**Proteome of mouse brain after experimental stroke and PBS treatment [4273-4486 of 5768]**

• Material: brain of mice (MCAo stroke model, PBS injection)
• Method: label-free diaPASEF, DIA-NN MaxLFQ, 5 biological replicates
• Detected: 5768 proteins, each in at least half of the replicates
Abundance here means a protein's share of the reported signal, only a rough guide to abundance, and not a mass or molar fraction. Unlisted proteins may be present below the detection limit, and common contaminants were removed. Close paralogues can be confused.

Rank	Gene	Accession	Name	Amount (ppm)	Detected in
4273	Ghitm	Q91VC9	Growth hormone-inducible transmembrane protein	26	5/5
4274	Vps4a	Q8VEJ9	Vacuolar protein sorting-associated protein 4A	26	5/5
4275	Tns1	E9Q0S6	Tensin-1	26	5/5
4276	Mrpl30	Q9D7N6	Large ribosomal subunit protein uL30m	26	5/5
4277	Gns	Q8BFR4	N-acetylglucosamine-6-sulfatase	26	5/5
4278	Raf1	Q99N57	RAF proto-oncogene serine/threonine-protein kinase	26	4/5
4279	Znf326	O88291	DBIRD complex subunit ZNF326	26	5/5
4280	Rbm4/Rbm4b	Q8C7Q4	RNA-binding protein 4	26	5/5
4281	Tmem132e	Q6IEE6	Transmembrane protein 132E	26	5/5
4282	Kcnb2	A6H8H5	Potassium voltage-gated channel subfamily B member 2	26	5/5
4283	Anks1a	P59672	Ankyrin repeat and SAM domain-containing protein 1A	26	5/5
4284	Cobll1	Q3UMF0	Cordon-bleu protein-like 1	26	4/5
4285	Frmd5	Q6P5H6	FERM domain-containing protein 5	26	5/5
4286	Cdk5r1	P61809	Cyclin-dependent kinase 5 activator 1	26	5/5
4287	Sidt1	Q6AXF6	SID1 transmembrane family member 1	26	5/5
4288	Ctbp2	P56546	C-terminal-binding protein 2	26	5/5
4289	Rpap3	Q9D706	RNA polymerase II-associated protein 3	26	5/5
4290	Lcp1	Q61233	Plastin-2	26	5/5
4291	Wdr91	Q7TMQ7	WD repeat-containing protein 91	26	5/5
4292	Mtus2	Q3UHD3	Microtubule-associated tumor suppressor candidate 2 homolog	26	5/5
4293	Lig3	P97386	DNA ligase 3	26	5/5
4294	Nectin3	Q9JLB9	Nectin-3	26	5/5
4295	Jagn1	Q5XKN4	Protein jagunal homolog 1	26	5/5
4296	Cpd	O89001	Carboxypeptidase D	26	5/5
4297	Fam217b	A2AJW5	Family with sequence similarity 217, member B	26	5/5
4298	Cdc42ep1	Q91W92	Cdc42 effector protein 1	26	5/5
4299	Rmdn3	Q3UJU9	Regulator of microtubule dynamics protein 3	26	5/5
4300	Tmem151a	Q6GQT5	Transmembrane protein 151A	26	5/5
4301	Acp2	P24638	Lysosomal acid phosphatase	26	5/5
4302	Myorg	Q69ZQ1	Myogenesis-regulating glycosidase	26	5/5
4303	Cfap36	Q8C6E0	Cilia- and flagella-associated protein 36	26	5/5
4304	Lrrc8d	Q8BGR2	Volume-regulated anion channel subunit LRRC8D	26	5/5
4305	Mrpl2	Q9D773	Large ribosomal subunit protein uL2m	26	5/5
4306	Eif2b3	B1AUN2	Eukaryotic translation initiation factor 2B, subunit 3	26	5/5
4307	Nudcd1	Q6PIP5	NudC domain-containing protein 1	26	5/5
4308	Lgi4	Q8K1S1	Leucine-rich repeat LGI family member 4	25	5/5
4309	Tbc1d13	Q8R3D1	TBC1 domain family member 13	25	5/5
4310	Camk2n1	Q6QWF9	Calcium/calmodulin-dependent protein kinase II inhibitor 1	25	3/5
4311	Rabgap1l	A6H6A9	Rab GTPase-activating protein 1-like	25	5/5
4312	Terf2ip	Q91VL8	Telomeric repeat-binding factor 2-interacting protein 1	25	4/5
4313	Smarca5	Q91ZW3	SWI/SNF-related matrix-associated actin-dependent regulator of chromatin subfamily A member 5	25	5/5
4314	Naga	Q9QWR8	Alpha-N-acetylgalactosaminidase	25	5/5
4315	Rit2	P70425	GTP-binding protein Rit2	25	5/5
4316	Nsmf	Q99NF2	NMDA receptor synaptonuclear signaling and neuronal migration factor	25	5/5
4317	Comt	O88587	Catechol O-methyltransferase	25	5/5
4318	Carmil1	Q6EDY6	F-actin-uncapping protein LRRC16A	25	5/5
4319	Stat6	P52633	Signal transducer and transcription activator 6	25	5/5
4320	Cic	Q924A2	Protein capicua homolog	25	5/5
4321	Ddx50	Q99MJ9	ATP-dependent RNA helicase DDX50	25	5/5
4322	Ppm1g	Q61074	Protein phosphatase 1G	25	5/5
4323	Pomgnt2	Q8BW41	Protein O-linked-mannose beta-1,4-N-acetylglucosaminyltransferase 2	25	5/5
4324	Map2k7	Q8CE90	Dual specificity mitogen-activated protein kinase kinase 7	25	5/5
4325	Slc20a2	Q80UP8	Sodium-dependent phosphate transporter 2	25	5/5
4326	Adam17	Q9Z0F8	Disintegrin and metalloproteinase domain-containing protein 17	25	4/5
4327	Svop	Q8BFT9	Synaptic vesicle 2-related protein	25	4/5
4328	Nudt12	Q9DCN1	NAD-capped RNA hydrolase NUDT12	25	5/5
4329	Cul4a	Q3TCH7	Cullin-4A	25	5/5
4330	Ubac1	Q8VDI7	Ubiquitin-associated domain-containing protein 1	25	5/5
4331	Fbln5	Q9WVH9	Fibulin-5	25	4/5
4332	Akap9	Q70FJ1	A-kinase anchor protein 9	25	5/5
4333	Gtf3c1	Q8K284	General transcription factor 3C polypeptide 1	25	5/5
4334	Polr2b	Q8CFI7	DNA-directed RNA polymerase II subunit RPB2	25	5/5
4335	Champ1	Q8K327	Chromosome alignment-maintaining phosphoprotein 1	25	5/5
4336	Fn1	P11276	Fibronectin	25	5/5
4337	Fam136a	Q9CR98	Protein FAM136A	25	5/5
4338	Nanp	Q9CPT3	N-acylneuraminate-9-phosphatase	25	5/5
4339	Prph	P15331	Peripherin	25	5/5
4340	Zfyve19	Q9DAZ9	Abscission/NoCut checkpoint regulator	25	3/5
4341	Cd2bp2	Q9CWK3	CD2 antigen cytoplasmic tail-binding protein 2	25	5/5
4342	Nup188	Q6ZQH8	Nucleoporin NUP188	25	5/5
4343	Gng7	Q61016	Guanine nucleotide-binding protein G(I)/G(S)/G(O) subunit gamma-7	25	5/5
4344	Stox2	Q499E5	Storkhead-box protein 2	25	5/5
4345	Tmem143	Q8VD26	Transmembrane protein 143	25	5/5
4346	Slc43a2	Q8CGA3	Large neutral amino acids transporter small subunit 4	25	5/5
4347	Ccdc92	Q8VDN4	Coiled-coil domain-containing protein 92	25	5/5
4348	Wdr81	Q5ND34	WD repeat-containing protein 81	25	5/5
4349	Tub	P50586	Tubby protein	25	5/5
4350	Mib2	Q8R516	E3 ubiquitin-protein ligase MIB2	25	5/5
4351	Nol11	Q8BJW5	Nucleolar protein 11	25	5/5
4352	Tmcc1	Q69ZZ6	Transmembrane and coiled-coil domains protein 1	25	5/5
4353	Kcnh7	Q9ER47	Voltage-gated inwardly rectifying potassium channel KCNH7	25	5/5
4354	Shisa9	Q9CZN4	Protein shisa-9	25	5/5
4355	Traf3	Q60803	TNF receptor-associated factor 3	25	5/5
4356	Ahsa2	Q8N9S3	Activator of 90 kDa heat shock protein ATPase homolog 2	25	5/5
4357	Gfm2	Q8R2Q4	Ribosome-releasing factor 2, mitochondrial	25	4/5
4358	Cntn6	Q9JMB8	Contactin-6	25	5/5
4359	Mcf2l	Q64096	Guanine nucleotide exchange factor DBS	25	5/5
4360	Nhsl1	Q8CAF4	NHS-like protein 1	25	5/5
4361	Baz1b	Q9Z277	Tyrosine-protein kinase BAZ1B	25	5/5
4362	Pcbd1	P61458	Pterin-4-alpha-carbinolamine dehydratase	24	5/5
4363	Plek	Q9JHK5	Pleckstrin	24	4/5
4364	Iah1	Q9DB29	Isoamyl acetate-hydrolyzing esterase 1 homolog	24	5/5
4365	Ddx21	Q9JIK5	Nucleolar RNA helicase 2	24	5/5
4366	Fxr2	Q9WVR4	RNA-binding protein FXR2	24	5/5
4367	Nenf	Q9CQ45	Neudesin	24	5/5
4368	Rdh11	Q9QYF1	Retinol dehydrogenase 11	24	5/5
4369	Asph	Q8BSY0	Aspartyl/asparaginyl beta-hydroxylase	24	5/5
4370	Sepsecs	Q6P6M7	O-phosphoseryl-tRNA(Sec) selenium transferase	24	4/5
4371	Timmdc1	Q8BUY5	Complex I assembly factor TIMMDC1, mitochondrial	24	5/5
4372	Tle4	Q62441	Transducin-like enhancer protein 4	24	4/5
4373	Nqo1	Q64669	NAD(P)H dehydrogenase [quinone] 1	24	5/5
4374	Mug1	P28665	Murinoglobulin-1	24	4/5
4375	Szt2	A2A9C3	KICSTOR complex protein SZT2	24	5/5
4376	Mybbp1a	Q7TPV4	Myb-binding protein 1A	24	5/5
4377	Cept1	Q8BGS7	Choline/ethanolaminephosphotransferase 1	24	5/5
4378	Dpy19l1	A6X919	Protein C-mannosyl-transferase DPY19L1	24	5/5
4379	Ncor1	Q60974	Nuclear receptor corepressor 1	24	5/5
4380	Adam10	O35598	Disintegrin and metalloproteinase domain-containing protein 10	24	5/5
4381	Nup160	Q9Z0W3	Nuclear pore complex protein Nup160	24	5/5
4382	Lyrm7	Q9DA03	Complex III assembly factor LYRM7	24	5/5
4383	Khdrbs2	Q9WU01	KH domain-containing, RNA-binding, signal transduction-associated protein 2	24	5/5
4384	Col12a1	Q60847	Collagen alpha-1(XII) chain	24	5/5
4385	Dtna	Q9D2N4	Dystrobrevin alpha	24	5/5
4386	Rpgr	Q9R0X5	X-linked retinitis pigmentosa GTPase regulator	24	4/5
4387	Dhrs13	Q5SS80	Dehydrogenase/reductase SDR family member 13	24	5/5
4388	Abcc9	P70170	ATP-binding cassette sub-family C member 9	24	5/5
4389	Fam50a	Q9WV03	Protein FAM50A	24	5/5
4390	Napepld	Q8BH82	N-acyl-phosphatidylethanolamine-hydrolyzing phospholipase D	24	5/5
4391	Tmem41a	Q9D8U2	Transmembrane protein 41A	24	5/5
4392	Prps1l1	Q8C5R8	ribose-phosphate diphosphokinase	24	5/5
4393	Mrpl3	Q99N95	Large ribosomal subunit protein uL3m	24	5/5
4394	Bbs9	Q811G0	Protein PTHB1	24	5/5
4395	Ncstn	P57716	Nicastrin	24	5/5
4396	Slc25a36	Q922G0	Solute carrier family 25 member 36	24	5/5
4397	Dnajc17	Q91WT4	DnaJ homolog subfamily C member 17	24	4/5
4398	Sipa1l2	Q80TE4	Signal-induced proliferation-associated 1-like protein 2	24	5/5
4399	Kdsr	Q6GV12	3-ketodihydrosphingosine reductase	24	5/5
4400	Lamtor3	O88653	Ragulator complex protein LAMTOR3	24	5/5
4401	Thumpd1	Q99J36	THUMP domain-containing protein 1	24	5/5
4402	Plxdc1	Q91ZV7	Plexin domain-containing protein 1	24	5/5
4403	Cdh5	P55284	Cadherin-5	24	5/5
4404	Galnt17	Q7TT15	Polypeptide N-acetylgalactosaminyltransferase 17	24	5/5
4405	Gnpda1	O88958	Glucosamine-6-phosphate deaminase 1	24	4/5
4406	Pkn1	P70268	Serine/threonine-protein kinase N1	24	5/5
4407	Ttc3	O88196	E3 ubiquitin-protein ligase TTC3	24	5/5
4408	Abtb3	Q6GQW0	Ankyrin repeat- and BTB/POZ domain-containing protein 3	24	5/5
4409	Tpmt	O55060	Thiopurine S-methyltransferase	24	5/5
4410	Tmcc2	Q80W04	Transmembrane and coiled-coil domains protein 2	24	5/5
4411	Fam8a1	Q3URQ4	Family with sequence similarity 8, member A1	24	5/5
4412	Otud7b	B2RUR8	OTU domain-containing protein 7B	24	5/5
4413	Pnp	P23492	Purine nucleoside phosphorylase	24	5/5
4414	Sec23b	Q9D662	Protein transport protein Sec23B	24	5/5
4415	Zbtb16	Q3UQ17	Zinc finger and BTB domain containing 16	24	5/5
4416	Get1	Q8K0D7	Guided entry of tail-anchored proteins factor 1	24	5/5
4417	Slc13a5	Q67BT3	Na(+)/citrate cotransporter	24	5/5
4418	Htatip2	Q9Z2G9	Protein HTATIP2	24	4/5
4419	Pank2	Q7M753	Pantothenate kinase 2, mitochondrial	24	5/5
4420	D17h6s53e	Q9Z1R4	Uncharacterized protein C6orf47 homolog	24	5/5
4421	Pum1	Q80U78	Pumilio homolog 1	24	5/5
4422	Riox1	Q9JJF3	Ribosomal oxygenase 1	24	5/5
4423	Fggy	A2AJL3	FGGY carbohydrate kinase domain-containing protein	24	5/5
4424	Wdr12	Q9JJA4	Ribosome biogenesis protein WDR12	24	5/5
4425	Rsl1d1	Q8BVY0	Ribosomal L1 domain-containing protein 1	24	5/5
4426	Kcnh1	Q60603	Voltage-gated delayed rectifier potassium channel KCNH1	24	5/5
4427	Tbcd	Q8BYA0	Tubulin-specific chaperone D	24	5/5
4428	Spon1	Q8VCC9	Spondin-1	24	5/5
4429	Plcd4	Q8K3R3	1-phosphatidylinositol 4,5-bisphosphate phosphodiesterase delta-4	24	5/5
4430	Tmem263	Q9DAM7	Transmembrane protein 263	24	5/5
4431	Tmem201	A2A8U2	Transmembrane protein 201	24	5/5
4432	Cx3cl1	O35188	Fractalkine	24	5/5
4433	Atp6v1g1	Q9CR51	V-type proton ATPase subunit G 1	24	5/5
4434	Tagln2	Q9WVA4	Transgelin-2	24	5/5
4435	Pbrm1	Q8BSQ9	Protein polybromo-1	23	5/5
4436	Ptn	P63089	Pleiotrophin	23	5/5
4437	Phc2	Q9QWH1	Polyhomeotic-like protein 2	23	5/5
4438	Slmap	Q3URD3	Sarcolemmal membrane-associated protein	23	5/5
4439	Sec62	Q8BU14	Translocation protein SEC62	23	5/5
4440	Chn1	Q91V57	N-chimaerin	23	5/5
4441	Mrps18b	Q99N84	Small ribosomal subunit protein mS40	23	5/5
4442	Cntn4	Q69Z26	Contactin-4	23	5/5
4443	Saraf	Q8R3Q0	Store-operated calcium entry-associated regulatory factor	23	5/5
4444	Ubash3b	Q8BGG7	Ubiquitin-associated and SH3 domain-containing protein B	23	5/5
4445	Ppig	A2AR02	Peptidyl-prolyl cis-trans isomerase G	23	5/5
4446	Acvr1b	Q61271	Activin receptor type-1B	23	4/5
4447	Smim8	Q9CQQ0	Small integral membrane protein 8	23	5/5
4448	Tubgcp4	Q9D4F8	Gamma-tubulin complex component 4	23	5/5
4449	Dhx57	Q6P5D3	Putative ATP-dependent RNA helicase DHX57	23	5/5
4450	Tagln	P37804	Transgelin	23	5/5
4451	Entpd1	P55772	Ectonucleoside triphosphate diphosphohydrolase 1	23	5/5
4452	Coq10a	A0A1W2P7J1	Coenzyme Q10A	23	5/5
4453	Rpf2	Q9JJ80	Ribosome production factor 2 homolog	23	5/5
4454	Srgap1	Q91Z69	SLIT-ROBO Rho GTPase-activating protein 1	23	5/5
4455	Naaa	Q9D7V9	N-acylethanolamine-hydrolyzing acid amidase	23	5/5
4456	Lamb1	P02469	Laminin subunit beta-1	23	5/5
4457	Pcyt1b	Q811Q9	Choline-phosphate cytidylyltransferase B	23	5/5
4458	Kcnc2	Q14B80	Voltage-gated potassium channel KCNC2	23	5/5
4459	Chmp2b	Q8BJF9	Charged multivesicular body protein 2b	23	4/5
4460	Ap1s2	Q9DB50	AP-1 complex subunit sigma-2	23	5/5
4461	Atp6v0a2	P15920	V-type proton ATPase 116 kDa subunit a 2	23	5/5
4462	Borcs8	Q9D6Y4	BLOC-1-related complex subunit 8	23	4/5
4463	Cpsf1	Q9EPU4	Cleavage and polyadenylation specificity factor subunit 1	23	5/5
4464	Rgs7bp	Q8BQP9	Regulator of G-protein signaling 7-binding protein	23	5/5
4465	Ablim3	Q69ZX8	Actin-binding LIM protein 3	23	5/5
4466	Sh2b1	Q91ZM2	SH2B adapter protein 1	23	5/5
4467	Ube2a	Q9Z255	Ubiquitin-conjugating enzyme E2 A	23	5/5
4468	Bag1	Q60739	BAG family molecular chaperone regulator 1	23	5/5
4469	Mtrex	Q9CZU3	Exosome RNA helicase MTR4	23	5/5
4470	Il1rapl1	P59823	Interleukin-1 receptor accessory protein-like 1	23	5/5
4471	Mad2l1	Q9Z1B5	Mitotic spindle assembly checkpoint protein MAD2A	23	5/5
4472	Arhgap20	Q6IFT4	Rho GTPase-activating protein 20	23	5/5
4473	Kpna1	Q60960	Importin subunit alpha-5	23	5/5
4474	Ogfod1	Q3U0K8	Prolyl 3-hydroxylase OGFOD1	23	5/5
4475	Pak4	Q8BTW9	Serine/threonine-protein kinase PAK 4	23	4/5
4476	Phkg2	Q9DB30	Phosphorylase b kinase gamma catalytic chain, liver/testis isoform	23	5/5
4477	Osbpl7	A2A716	Oxysterol-binding protein	23	5/5
4478	Syt6	Q9R0N8	Synaptotagmin-6	23	5/5
4479	Pik3cb	Q8BTI9	Phosphatidylinositol 4,5-bisphosphate 3-kinase catalytic subunit beta isoform	23	5/5
4480	Bcas3	Q8CCN5	BCAS3 microtubule associated cell migration factor	23	5/5
4481	Inpp5e	Q9JII1	Phosphatidylinositol polyphosphate 5-phosphatase type IV	23	5/5
4482	Foxk1	P42128	Forkhead box protein K1	23	5/5
4483	Tns3	Q5SSZ5	Tensin-3	23	5/5
4484	Pik3r1	P26450	Phosphatidylinositol 3-kinase regulatory subunit alpha	23	5/5
4485	Mia2	Q91ZV0	Melanoma inhibitory activity protein 2	23	5/5
4486	Pakap	O54931	PALM2-AKAP2 fusion protein	23	5/5